Title: minE, Cell division topological specificity factor, Pseudomonas putida [Q88M43]

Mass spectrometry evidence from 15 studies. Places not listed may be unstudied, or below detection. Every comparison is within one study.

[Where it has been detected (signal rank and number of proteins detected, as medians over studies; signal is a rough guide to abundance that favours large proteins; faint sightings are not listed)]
  cultured cells  no. 850 of 2000 (15 studies, middle half 800 to 1000)

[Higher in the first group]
  gacA deletion vs parent strain, in engineered Pseudomonas putida KT2440 strain 2162 cells: 1.5x (n=4)
  48 h vs 8 h in deepwell plates, in Pseudomonas putida KT2440 engineered strain 2595: 1.7x (n=3)
  0.2 mM NaF vs no NaF in crcB deletion, in Pseudomonas putida KT2440 cells in early exponential growth: 1.6x (n=3)

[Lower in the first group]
  acetate-evolved clone vs parental strain, both grown in 100 mM acetate, in genome-reduced Pseudomonas putida KT2440 SEM1.4 cells grown on acetate minimal medium: 11x (n=4)
  gacA E197K and fabB L77P double mutant vs parental strain, both grown in 100 mM acetate, in genome-reduced Pseudomonas putida KT2440 SEM1.4 cells grown on acetate minimal medium: 4.8x (n=4)